Title: Uncharacterized dipeptidase C3A11.10c (SPAC3A11.10c), Schizosaccharomyces pombe

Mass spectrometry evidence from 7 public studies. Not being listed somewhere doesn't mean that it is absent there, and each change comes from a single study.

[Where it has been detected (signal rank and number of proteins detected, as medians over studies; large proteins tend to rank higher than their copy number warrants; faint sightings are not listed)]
* cultured cells | no. 660 of 1800 (4 studies, 620 to 1000)

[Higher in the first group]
* fission yeast p41-nmt1:slp1 cells grown in EMM; thiamine (4 h, slp1 repression) vs 0 h: 1.7× (n=4)
* fission yeast p41-nmt1:slp1 cells grown in EMM; thiamine (5 h, slp1 repression) vs 0 h: 1.8× (n=4)
* fission yeast p41-nmt1:slp1 cells grown in EMM; thiamine (6 h, slp1 repression) vs 0 h: 2× (n=4)
* Schizosaccharomyces pombe whole-cell lysates; phosphate-free medium for 4 h vs before starvation: 1.6×
* Schizosaccharomyces pombe whole-cell lysates; phosphate-free medium for 8 h vs before starvation: 2.8×
* Schizosaccharomyces pombe whole-cell lysates; phosphate-free medium for 12 h vs before starvation: 4.1×
* Schizosaccharomyces pombe whole-cell lysates; phosphate-free medium for 24 h vs before starvation: 7.7×
* culture medium of Schizosaccharomyces pombe cells grown in defined synthetic medium for 12 h; phosphate starvation for 12 h vs phosphate-replete medium: 5.2× (n=3)

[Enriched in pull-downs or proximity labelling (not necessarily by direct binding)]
* anti-GFP pull-downs from Schizosaccharomyces pombe cells; Epe1-GFP pull-down vs untagged control: 2.2× (n=3)